## SPTB (Spectrin beta chain) in Felis catus [A0ABI8ABE0]

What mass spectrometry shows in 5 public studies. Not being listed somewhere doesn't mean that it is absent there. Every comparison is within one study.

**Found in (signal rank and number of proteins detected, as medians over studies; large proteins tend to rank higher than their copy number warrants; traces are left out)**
  blood; no. 12 of 55 (1 study)
  blood serum; no. 290 of 1600 (1 study)
  skeletal muscle; no. 540 of 2100 (1 study)
  heart; no. 320 of 530 (1 study)
  renal medulla; no. 1200 of 2400 (1 study)